Escherichia coli Formate dehydrogenase-O major subunit (fdoG)

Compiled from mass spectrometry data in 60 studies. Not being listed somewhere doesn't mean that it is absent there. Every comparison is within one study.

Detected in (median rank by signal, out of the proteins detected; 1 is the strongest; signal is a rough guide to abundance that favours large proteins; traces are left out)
* cultured cells (Escherichia coli with Escherichia virus T7)	rank 160 of 2700 (1 study)
* cultured cells (Escherichia coli with Piromyces finnis)	rank 360 of 1600 (1 study)
* cultured cells	rank 400 of 1700 (49 studies, middle half 300 to 730)
* cultured cells (Escherichia coli with Eggerthella lenta)	rank 360 of 1300 (1 study)
* biofilm	rank 600 of 2100 (2 studies, 220 to 980)
* cultured cells (Escherichia coli with Escherichia phage hildybeyeler)	rank 730 of 2400 (1 study)
* adhered cells	rank 590 of 1000 (1 study)

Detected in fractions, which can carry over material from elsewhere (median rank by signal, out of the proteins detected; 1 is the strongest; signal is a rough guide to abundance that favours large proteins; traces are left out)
* cultured cells, membrane vesicles, gradient fraction 5	rank 10 of 2000 (1 study)
* cultured cells, membrane vesicles, gradient fraction 4	rank 10 of 2000 (1 study)
* cultured cells, membrane vesicles, gradient fraction 6	rank 14 of 2000 (1 study)
* cultured cells, membranes	rank 17 of 2000 (1 study)
* cultured cells, membrane vesicles, gradient fraction 3	rank 17 of 1600 (1 study)
* cultured cells, membrane vesicles, gradient fraction 7	rank 24 of 2000 (1 study)
* cultured cells, Tris/Triton X-100-soluble fraction	rank 20 of 820 (1 study)
* cultured cells, membrane vesicles, gradient fraction 11	rank 38 of 1900 (1 study)
* cultured cells, 20S particles	rank 45 of 1100 (1 study)
* cultured cells, membrane vesicles, gradient fraction 8	rank 63 of 2000 (1 study)
* cultured cells, 30S ribosomal particles	rank 58 of 1000 (1 study)
* cultured cells, 40S particles	rank 71 of 1000 (1 study)
* cultured cells, 50S ribosomal particles	rank 78 of 860 (1 study)
* cultured cells, inclusion bodies	rank 160 of 1100 (1 study)
* cultured cells, insoluble fraction	rank 240 of 1500 (2 studies, 210 to 280)

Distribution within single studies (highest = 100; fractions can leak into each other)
* fractions of cultured cells: membrane vesicles, gradient fraction 4 100, membrane vesicles, gradient fraction 5 82, membrane vesicles, gradient fraction 3 81, membrane vesicles, gradient fraction 6 63, down to membrane vesicles 30
* fractions of cultured cells: Tris/Triton X-100-soluble fraction 100, Tris/SDS-soluble fraction 7

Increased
* periplasmic hGH production (DsbA signal peptide) vs empty vector, in Escherichia coli W3110 Δrha cells carrying a rhamnose-inducible expression vector, grown in LB: 1.6-fold (n=3)
* 5x rnpA49 amplification vs rnpA49 parent, both at 30 C, in Escherichia coli K-12 MG1655 cultures: 1.7-fold (n=2)
* 5x rnpA49 amplification vs rnpA49 parent, both at 40 C, in Escherichia coli K-12 MG1655 cultures: 1.7-fold (n=2)
* glucose plus casamino acids vs glucose only, argR deletion, in Escherichia coli BW25113 cells grown in M9 minimal medium: quantified only in argR CAA (n=3)
* glucose plus casamino acids vs glucose only, strain LY177, in Escherichia coli cells grown in M9 minimal medium: quantified only in LY177 CAA (n=3)
* EPEC-1 infection (2 h) vs uninfected, in human SNU-C5 colorectal cancer cells: 9.7-fold (n=2)
* EPEC-2 infection (2 h) vs uninfected, in human SNU-C5 colorectal cancer cells: 7-fold (n=2)
* EPEC-1 TirAA infection (2 h) vs uninfected, in human SNU-C5 colorectal cancer cells: 9.3-fold (n=2)

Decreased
* exponential phase vs lag phase, in Escherichia coli K-12 DH5α cells grown in M9LB medium: 1.4-fold (n=3)
* early stationary phase vs exponential phase, in Escherichia coli K-12 DH5α cells grown in M9LB medium: 2.2-fold (n=3)
* exponential phase vs lag phase, in OOPS interphase (protein-RNA adducts) from UV-cross-linked Escherichia coli K-12 DH5α cells grown in M9LB medium: 2.7-fold (n=3)
* nitroxoline-resistant mutant M7 vs wild type, in Escherichia coli ATCC 25922 grown to early stationary phase in Mueller-Hinton broth: 1.6-fold (n=4)
* nitroxoline-resistant mutant M10 vs wild type, in Escherichia coli ATCC 25922 grown to early stationary phase in Mueller-Hinton broth: 1.7-fold (n=4)
* tusA deletion vs wild type, in Escherichia coli BW25113 cells grown anaerobically in LB with nitrate: 2.2-fold (n=3)

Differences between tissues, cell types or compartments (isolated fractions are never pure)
* Tris/Triton X-100-soluble fraction vs Tris-soluble fraction, in Escherichia coli K-12 MG1655 cells grown in LB to early stationary phase: quantified only in Triton-soluble (n=3)
* Tris/SDS-soluble fraction vs Tris-soluble fraction, in Escherichia coli K-12 MG1655 cells grown in LB to early stationary phase: quantified only in SDS-soluble (n=3)